Title: Rhodotorula toruloides Profilin (RHTO_01338) [M7WUE8]

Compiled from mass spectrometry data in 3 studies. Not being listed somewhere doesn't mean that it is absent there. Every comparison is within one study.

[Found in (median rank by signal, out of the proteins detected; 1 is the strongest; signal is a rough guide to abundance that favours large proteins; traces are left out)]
cultured cells — no. 200 of 2800 (3 studies, 120 to 720)

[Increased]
Rhodotorula toruloides CBS 14 cells grown in batch bioreactor cultures under nitrogen limitation | xylose vs glucose as sole carbon source | 2× (n=3)
Rhodotorula toruloides cells grown on xylose in batch bioreactors | 120 h stationary phase vs 48 h exponential phase | 1.9× (n=3)
Rhodotorula toruloides cells grown on xylose in batch bioreactors | 168 h late stationary phase vs 48 h exponential phase | 2.1× (n=3)
Rhodotorula toruloides cells grown on xylose in batch bioreactors | adapted strain with 20 mmol/L H2O2 (171 h) vs parental strain without H2O2 (168 h), both in late stationary phase | 1.5× (n=3)

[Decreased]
Rhodotorula toruloides CCT 7815 cells grown in batch bioreactors in chemically defined mineral medium | xylose vs glucose as carbon source, exponential phase | 2.4× (n=2)